**osbpl5 Oxysterol-binding protein, Danio rerio [E7FGK0]**

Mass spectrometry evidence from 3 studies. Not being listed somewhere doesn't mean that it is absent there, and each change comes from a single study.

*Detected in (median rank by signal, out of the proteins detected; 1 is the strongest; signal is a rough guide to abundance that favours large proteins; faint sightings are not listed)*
* larval trunk: no. 2600 of 5700 (1 study)
* atrium: no. 3200 of 5300 (1 study)
* PAC2 cells: no. 4200 of 6400 (1 study)